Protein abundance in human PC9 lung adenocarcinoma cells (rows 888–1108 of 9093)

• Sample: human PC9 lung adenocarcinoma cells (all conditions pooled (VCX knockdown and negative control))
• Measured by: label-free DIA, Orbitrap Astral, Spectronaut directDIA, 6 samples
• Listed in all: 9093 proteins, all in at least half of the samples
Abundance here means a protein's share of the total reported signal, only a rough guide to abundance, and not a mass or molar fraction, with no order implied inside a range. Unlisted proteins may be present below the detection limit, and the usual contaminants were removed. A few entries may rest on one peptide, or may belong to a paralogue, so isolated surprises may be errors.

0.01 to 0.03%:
{"gene or accession": 10835073, "description": "glycylpeptide N-tetradecanoyltransferase 1"}
{"gene or accession": 10863889, "description": "U4/U6.U5 tri-snRNP-associated protein 1"}
{"gene or accession": 10863909, "description": "kunitz-type protease inhibitor 2 isoform a precursor"}
{"gene or accession": 10880989, "description": "ras-related protein Rab-18 isoform 1"}
{"gene or accession": 11056036, "description": "tubulin--tyrosine ligase-like protein 12"}
{"gene or accession": 11067747, "description": "cell division cycle 5-like protein"}
{"gene or accession": 11496885, "description": "PDZ and LIM domain protein 7 isoform 1"}
{"gene or accession": 115298682, "description": "protein PRRC2C"}
{"gene or accession": 115430223, "description": "galectin-3 isoform 1"}
{"gene or accession": 116295258, "description": "integrin alpha-2 precursor"}
{"gene or accession": 119874205, "description": "OCIA domain-containing protein 1 isoform 1"}
{"gene or accession": 122939155, "description": "NAD(P) transhydrogenase, mitochondrial"}
{"gene or accession": 124028525, "description": "phenylalanine--tRNA ligase beta subunit"}
{"gene or accession": 127139033, "description": "NADPH--cytochrome P450 reductase"}
{"gene or accession": 13129100, "description": "dCTP pyrophosphatase 1"}
{"gene or accession": 13375618, "description": "delta(24)-sterol reductase precursor"}
{"gene or accession": 13449277, "description": "cytochrome P450 2S1 precursor"}
{"gene or accession": 13569843, "description": "nucleolar protein 7"}
{"gene or accession": 14141170, "description": "metastasis-associated protein MTA2"}
{"gene or accession": 14249348, "description": "thioredoxin domain-containing protein 17"}
{"gene or accession": 14589866, "description": "aspartyl/asparaginyl beta-hydroxylase isoform a"}
{"gene or accession": 14591904, "description": "ATP-dependent DNA helicase Q1"}
{"gene or accession": 148352331, "description": "septin-7 isoform 1"}
{"gene or accession": 148596949, "description": "nucleolar and coiled-body phosphoprotein 1"}
{"gene or accession": 148664186, "description": "plakophilin-2 isoform 2a"}
{"gene or accession": 148727247, "description": "ubiquitin carboxyl-terminal hydrolase 5 isoform 2"}
{"gene or accession": 148727341, "description": "serine-threonine kinase receptor-associated protein"}
{"gene or accession": 15011880, "description": "serine/threonine-protein kinase MST4 isoform 1"}
{"gene or accession": 153070260, "description": "myristoylated alanine-rich C-kinase substrate"}
{"gene or accession": 157426879, "description": "nuclear protein localization protein 4 homolog"}
{"gene or accession": 157739945, "description": "protein TANC2"}
{"gene or accession": 16418461, "description": "DNA topoisomerase I, mitochondrial isoform 1 precursor"}
{"gene or accession": 166197683, "description": "phospholipase D3"}
{"gene or accession": 16753203, "description": "ubiquilin-1 isoform 1"}
{"gene or accession": 171460914, "description": "dynamin-1-like protein isoform 1"}
{"gene or accession": 17149836, "description": "peptidyl-prolyl cis-trans isomerase FKBP1A isoform a"}
{"gene or accession": 172072620, "description": "vesicle-associated membrane protein 2"}
{"gene or accession": 18390331, "description": "elongation factor G, mitochondrial"}
{"gene or accession": 186928850, "description": "28S ribosomal protein S27, mitochondrial"}
{"gene or accession": 186928852, "description": "28S ribosomal protein S7, mitochondrial"}
{"gene or accession": 187960098, "description": "medium-chain specific acyl-CoA dehydrogenase, mitochondrial isoform b precursor"}
{"gene or accession": 18860916, "description": "5'-3' exoribonuclease 2"}
{"gene or accession": 194097323, "description": "enoyl-CoA hydratase, mitochondrial"}
{"gene or accession": 194097365, "description": "pre-rRNA processing protein FTSJ3"}
{"gene or accession": 194328699, "description": "ribosomal RNA small subunit methyltransferase NEP1"}
{"gene or accession": 194688135, "description": "high mobility group protein B2"}
{"gene or accession": 195539395, "description": "26S protease regulatory subunit 10B"}
{"gene or accession": 19913371, "description": "F-box-like/WD repeat-containing protein TBL1XR1"}
{"gene or accession": 19913412, "description": "major vault protein"}
{"gene or accession": 20070220, "description": "protein arginine N-methyltransferase 5 isoform a"}
{"gene or accession": 20149635, "description": "NSFL1 cofactor p47 isoform a"}
{"gene or accession": 20270343, "description": "ADP-ribosylation factor-like protein 8A isoform 1"}
{"gene or accession": 20336761, "description": "heme-binding protein 1"}
{"gene or accession": 206725530, "description": "peptidyl-prolyl cis-trans isomerase FKBP2 precursor"}
{"gene or accession": 208609990, "description": "nuclear pore complex protein Nup93 isoform 1"}
{"gene or accession": 209969703, "description": "protein RCC2"}
{"gene or accession": 21264365, "description": "nuclear pore complex protein Nup98-Nup96 isoform 1"}
{"gene or accession": 21265093, "description": "39S ribosomal protein L41, mitochondrial"}
{"gene or accession": 21327667, "description": "ribosome biogenesis protein BOP1"}
{"gene or accession": 21361114, "description": "mitochondrial 2-oxoglutarate/malate carrier protein isoform 1"}
{"gene or accession": 21361376, "description": "splicing factor 3A subunit 2"}
{"gene or accession": 21361745, "description": "spermatid perinuclear RNA-binding protein isoform 1"}
{"gene or accession": 215490009, "description": "aminoacyl tRNA synthase complex-interacting multifunctional protein 1 isoform a precursor"}
{"gene or accession": 22129778, "description": "sulfiredoxin-1"}
{"gene or accession": 221316618, "description": "bullous pemphigoid antigen 1 isoform 2"}
{"gene or accession": 223278379, "description": "RRP12-like protein isoform 1"}
{"gene or accession": 223555917, "description": "protein LYRIC"}
{"gene or accession": 22538442, "description": "cathepsin Z preproprotein"}
{"gene or accession": 22547134, "description": "39S ribosomal protein L37, mitochondrial"}
{"gene or accession": 23238211, "description": "actin-related protein 2/3 complex subunit 2"}
{"gene or accession": 23397429, "description": "eukaryotic translation initiation factor 3 subunit M"}
{"gene or accession": 237649019, "description": "calcium-binding mitochondrial carrier protein Aralar2 isoform 1"}
{"gene or accession": 238814371, "description": "aldehyde dehydrogenase family 3 member B1 isoform a"}
{"gene or accession": 24308013, "description": "mitochondrial-processing peptidase subunit alpha precursor"}
{"gene or accession": 24308089, "description": "chromodomain-helicase-DNA-binding protein 5"}
{"gene or accession": 24430149, "description": "nuclear pore complex protein Nup155 isoform 1"}
{"gene or accession": 24431933, "description": "reticulon-4 isoform B"}
{"gene or accession": 24432106, "description": "DBIRD complex subunit KIAA1967"}
{"gene or accession": 24497447, "description": "nuclear pore complex protein Nup50 isoform a"}
{"gene or accession": 253795488, "description": "protein FAM63A isoform 3"}
{"gene or accession": 253970456, "description": "HIV Tat-specific factor 1"}
{"gene or accession": 25470886, "description": "DAZ-associated protein 1 isoform b"}
{"gene or accession": 25777600, "description": "26S proteasome non-ATPase regulatory subunit 1 isoform 1"}
{"gene or accession": 260898743, "description": "NADH dehydrogenase [ubiquinone] iron-sulfur protein 2, mitochondrial isoform 2 precursor"}
{"gene or accession": 28195394, "description": "histone H2A type 2-B"}
{"gene or accession": 29570791, "description": "casein kinase II subunit alpha isoform a"}
{"gene or accession": 295842307, "description": "splicing factor 1 isoform 4"}
{"gene or accession": 296841091, "description": "protein kinase C and casein kinase substrate in neurons protein 2 isoform A"}
{"gene or accession": 29789283, "description": "WD repeat-containing protein 75"}
{"gene or accession": 298919189, "description": "calpastatin isoform m"}
{"gene or accession": 301897477, "description": "beta-enolase isoform 1"}
{"gene or accession": 306774087, "description": "protein TFG isoform 1"}
{"gene or accession": 30795212, "description": "insulin-like growth factor 2 mRNA-binding protein 3"}
{"gene or accession": 310110345, "description": "adenylate kinase isoenzyme 4, mitochondrial-like"}
{"gene or accession": 31377644, "description": "ATPase family AAA domain-containing protein 1"}
{"gene or accession": 31543106, "description": "basal cell adhesion molecule isoform 1 precursor"}
{"gene or accession": 31657094, "description": "actin-binding protein anillin"}
{"gene or accession": 316659409, "description": "actin, cytoplasmic 2"}
{"gene or accession": 316983160, "description": "NADH-ubiquinone oxidoreductase 75 kDa subunit, mitochondrial isoform 5"}
{"gene or accession": 31982936, "description": "sphingosine-1-phosphate lyase 1"}
{"gene or accession": 324120893, "description": "microsomal glutathione S-transferase 2 isoform 1 precursor"}
{"gene or accession": 33239443, "description": "synaptophysin-like protein 1 isoform b"}
{"gene or accession": 332800983, "description": "monocarboxylate transporter 4"}
{"gene or accession": 33457348, "description": "UPF0556 protein C19orf10 precursor"}
{"gene or accession": 33519455, "description": "methionine adenosyltransferase 2 subunit beta isoform 2"}
{"gene or accession": 33946278, "description": "cofilin-2 isoform 1"}
{"gene or accession": 377520143, "description": "protein FAM49B"}
{"gene or accession": 38016911, "description": "erythrocyte band 7 integral membrane protein isoform a"}
{"gene or accession": 38045910, "description": "laminin subunit alpha-3 isoform 1 precursor"}
{"gene or accession": 38149981, "description": "U2 small nuclear ribonucleoprotein B''"}
{"gene or accession": 387912543, "description": "protein TBRG4 isoform 3"}
{"gene or accession": 394025723, "description": "very long-chain specific acyl-CoA dehydrogenase, mitochondrial isoform 3"}
{"gene or accession": 395394071, "description": "thiosulfate sulfurtransferase"}
{"gene or accession": 40217847, "description": "U5 small nuclear ribonucleoprotein 200 kDa helicase"}
{"gene or accession": 40317626, "description": "thrombospondin-1 precursor"}
{"gene or accession": 40807485, "description": "pre-mRNA-processing factor 6"}
{"gene or accession": 41281885, "description": "cytochrome b-c1 complex subunit 9 isoform a"}
{"gene or accession": 414144870, "description": "coatomer subunit zeta-1 isoform 4"}
{"gene or accession": 42518070, "description": "tight junction protein ZO-2 isoform 1"}
{"gene or accession": 4501993, "description": "alkyldihydroxyacetonephosphate synthase, peroxisomal precursor"}
{"gene or accession": 4502111, "description": "annexin A7 isoform 1"}
{"gene or accession": 4502209, "description": "ADP-ribosylation factor 5"}
{"gene or accession": 4502281, "description": "sodium/potassium-transporting ATPase subunit beta-3"}
{"gene or accession": 4503165, "description": "cullin-3 isoform 1"}
{"gene or accession": 4503337, "description": "H/ACA ribonucleoprotein complex subunit 4 isoform 1"}
{"gene or accession": 4503515, "description": "eukaryotic translation initiation factor 3 subunit H"}
{"gene or accession": 4503727, "description": "peptidyl-prolyl cis-trans isomerase FKBP3"}
{"gene or accession": 4504191, "description": "DNA mismatch repair protein Msh6"}
{"gene or accession": 4504383, "description": "hepatocyte growth factor activator preproprotein"}
{"gene or accession": 4504505, "description": "peroxisomal multifunctional enzyme type 2 isoform 2"}
{"gene or accession": 4504511, "description": "dnaJ homolog subfamily A member 1"}
{"gene or accession": 4505021, "description": "alpha-2-macroglobulin receptor-associated protein precursor"}
{"gene or accession": 4505061, "description": "cation-dependent mannose-6-phosphate receptor isoform 1 precursor"}
{"gene or accession": 4505145, "description": "NAD-dependent malic enzyme, mitochondrial isoform 1 precursor"}
{"gene or accession": 4505343, "description": "nuclear cap-binding protein subunit 1"}
{"gene or accession": 4505467, "description": "5'-nucleotidase isoform 1 preproprotein"}
{"gene or accession": 4505893, "description": "proteolipid protein 2"}
{"gene or accession": 4506181, "description": "proteasome subunit alpha type-2"}
{"gene or accession": 4506365, "description": "ras-related protein Rab-2A isoform a"}
{"gene or accession": 4506405, "description": "ras-related protein Ral-B"}
{"gene or accession": 4506411, "description": "ran GTPase-activating protein 1"}
{"gene or accession": 4506439, "description": "histone-binding protein RBBP7 isoform 2"}
{"gene or accession": 4507127, "description": "U1 small nuclear ribonucleoprotein C"}
{"gene or accession": 4507525, "description": "translocation protein SEC62"}
{"gene or accession": 4507669, "description": "translationally-controlled tumor protein"}
{"gene or accession": 4507729, "description": "tubulin beta-2A chain"}
{"gene or accession": 4507943, "description": "exportin-1"}
{"gene or accession": 45439327, "description": "periplakin"}
{"gene or accession": 45446747, "description": "ATP-dependent RNA helicase DDX42"}
{"gene or accession": 4557014, "description": "catalase"}
{"gene or accession": 4557657, "description": "peptidyl-tRNA hydrolase ICT1, mitochondrial precursor"}
{"gene or accession": 4557659, "description": "iduronate 2-sulfatase isoform a precursor"}
{"gene or accession": 45827806, "description": "atlastin-3"}
{"gene or accession": 46249376, "description": "serine/threonine-protein phosphatase PP1-beta catalytic subunit isoform 1"}
{"gene or accession": 46276893, "description": "transcription elongation factor B polypeptide 2 isoform b"}
{"gene or accession": 47086907, "description": "lysophosphatidylcholine acyltransferase 2"}
{"gene or accession": 4758340, "description": "phenylalanine--tRNA ligase alpha subunit"}
{"gene or accession": 4758762, "description": "asparagine--tRNA ligase, cytoplasmic"}
{"gene or accession": 4758862, "description": "eukaryotic translation elongation factor 1 epsilon-1 isoform 1"}
{"gene or accession": 4758874, "description": "transmembrane 9 superfamily member 2 precursor"}
{"gene or accession": 4758910, "description": "prostaglandin E synthase"}
{"gene or accession": 4759034, "description": "eukaryotic peptide chain release factor subunit 1"}
{"gene or accession": 4759276, "description": "U3 small nucleolar RNA-interacting protein 2"}
{"gene or accession": 48255931, "description": "hepatoma-derived growth factor-related protein 2 isoform 1"}
{"gene or accession": 4826852, "description": "acyl carrier protein, mitochondrial precursor"}
{"gene or accession": 48526509, "description": "mitochondrial import inner membrane translocase subunit TIM50"}
{"gene or accession": 4885375, "description": "histone H1.2"}
{"gene or accession": 49355721, "description": "protein FAM162A"}
{"gene or accession": 5031981, "description": "26S proteasome non-ATPase regulatory subunit 14"}
{"gene or accession": 5032009, "description": "glycogen phosphorylase, muscle form isoform 1"}
{"gene or accession": 50658065, "description": "structural maintenance of chromosomes protein 4"}
{"gene or accession": 51036603, "description": "guanine nucleotide-binding protein G(I)/G(S)/G(O) subunit gamma-12 precursor"}
{"gene or accession": 51599156, "description": "chromodomain-helicase-DNA-binding protein 4"}
{"gene or accession": 5174613, "description": "nucleosome assembly protein 1-like 4"}
{"gene or accession": 5174663, "description": "protein S100-P"}
{"gene or accession": 5454154, "description": "peptidyl-prolyl cis-trans isomerase H"}
{"gene or accession": 55953087, "description": "nucleolar GTP-binding protein 1"}
{"gene or accession": 56237027, "description": "insulin-like growth factor 2 mRNA-binding protein 1 isoform 1"}
{"gene or accession": 56549640, "description": "septin-2"}
{"gene or accession": 56549694, "description": "protein enabled homolog isoform a"}
{"gene or accession": 56676330, "description": "heterochromatin protein 1-binding protein 3"}
{"gene or accession": 5803135, "description": "ras-related protein Rab-35 isoform 1"}
{"gene or accession": 5803137, "description": "putative RNA-binding protein 3"}
{"gene or accession": 58530840, "description": "desmoplakin isoform I"}
{"gene or accession": 6005731, "description": "calcineurin B homologous protein 1"}
{"gene or accession": 62339424, "description": "ER membrane protein complex subunit 6"}
{"gene or accession": 6598323, "description": "rab GDP dissociation inhibitor beta isoform 1"}
{"gene or accession": 66933016, "description": "inosine-5'-monophosphate dehydrogenase 2"}
{"gene or accession": 68508957, "description": "liver carboxylesterase 1 isoform c precursor"}
{"gene or accession": 6912486, "description": "U6 snRNA-associated Sm-like protein LSm4 isoform 1"}
{"gene or accession": 6912714, "description": "mitochondrial import inner membrane translocase subunit Tim9"}
{"gene or accession": 7019545, "description": "neudesin precursor"}
{"gene or accession": 71143137, "description": "high mobility group protein B3"}
{"gene or accession": 7305503, "description": "stomatin-like protein 2, mitochondrial"}
{"gene or accession": 73695475, "description": "HEAT repeat-containing protein 1"}
{"gene or accession": 74136552, "description": "LDLR chaperone MESD precursor"}
{"gene or accession": 7657056, "description": "EH domain-containing protein 3"}
{"gene or accession": 7657176, "description": "protein canopy homolog 2 isoform 1 precursor"}
{"gene or accession": 7657315, "description": "U6 snRNA-associated Sm-like protein LSm3"}
{"gene or accession": 7657369, "description": "NADH dehydrogenase [ubiquinone] 1 alpha subcomplex subunit 8"}
{"gene or accession": 7661730, "description": "28S ribosomal protein S28, mitochondrial"}
{"gene or accession": 7661910, "description": "ER membrane protein complex subunit 2"}
{"gene or accession": 7661922, "description": "ras-related protein Rab-21"}
{"gene or accession": 7705626, "description": "28S ribosomal protein S16, mitochondrial"}
{"gene or accession": 7705726, "description": "thioredoxin-related transmembrane protein 2 isoform 1 precursor"}
{"gene or accession": 7705805, "description": "28S ribosomal protein S2, mitochondrial"}
{"gene or accession": 7706254, "description": "nucleolar protein 58"}
{"gene or accession": 7706495, "description": "dnaJ homolog subfamily B member 11 precursor"}
{"gene or accession": 7706501, "description": "WW domain-binding protein 11"}
{"gene or accession": 77695912, "description": "nucleolysin TIAR isoform 2"}
{"gene or accession": 81295407, "description": "acyl-coenzyme A thioesterase 9, mitochondrial isoform a precursor"}
{"gene or accession": 83367083, "description": "cytochrome b-c1 complex subunit 8"}
{"gene or accession": 8393638, "description": "junctional adhesion molecule A precursor"}
{"gene or accession": 87159836, "description": "four and a half LIM domains protein 2"}
{"gene or accession": 88900495, "description": "CREB/ATF bZIP transcription factor"}
{"gene or accession": 8922601, "description": "ADP-ribosylation factor-like protein 8B"}
{"gene or accession": 8923390, "description": "coiled-coil-helix-coiled-coil-helix domain-containing protein 3, mitochondrial precursor"}
{"gene or accession": 8923444, "description": "H/ACA ribonucleoprotein complex subunit 2 isoform a"}
{"gene or accession": 8923900, "description": "N-acylneuraminate cytidylyltransferase"}
{"gene or accession": 9257199, "description": "brain-specific angiogenesis inhibitor 1-associated protein 2 isoform 2"}
{"gene or accession": 9910244, "description": "28S ribosomal protein S22, mitochondrial"}